Arabidopsis thaliana HTR2 (Histone H3.1)

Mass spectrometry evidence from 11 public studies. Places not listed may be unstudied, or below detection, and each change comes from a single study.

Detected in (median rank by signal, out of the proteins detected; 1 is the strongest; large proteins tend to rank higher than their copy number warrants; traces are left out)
• root: #310 of 4800 (3 studies, 160 to 4400)
• shoot: #310 of 4100 (2 studies, 240 to 390)
• embryo: #1300 of 1900 (1 study)
• leaf: #1600 of 3000 (3 studies, 1200 to 1900)

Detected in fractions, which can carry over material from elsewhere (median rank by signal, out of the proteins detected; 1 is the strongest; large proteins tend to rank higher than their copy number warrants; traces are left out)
• shoot, thylakoids: #380 of 2600 (1 study)

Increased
• 48 h vs 26 h after imbibition [seeds of Arabidopsis thaliana Col-0]: 10x (n=3)
• 72 h vs 48 h after imbibition [seeds of Arabidopsis thaliana Col-0]: 1.6x (n=3)

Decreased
• 150 mM NaCl for 2 days vs untreated, in Col-0 [seedlings of Arabidopsis thaliana Col-0]: 2.5x (n=3)

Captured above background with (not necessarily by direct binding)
• TurboID-ROP6 pull-down vs TurboID-YFP alone, both mock-treated [streptavidin pull-downs from 7-day-old Arabidopsis thaliana seedlings expressing TurboID-Venus-ROP6 vs streptavidin pull-downs from 7-day-old Arabidopsis thaliana seedlings expressing TurboID-YFP]: quantified only in ROP6 mock (n=3)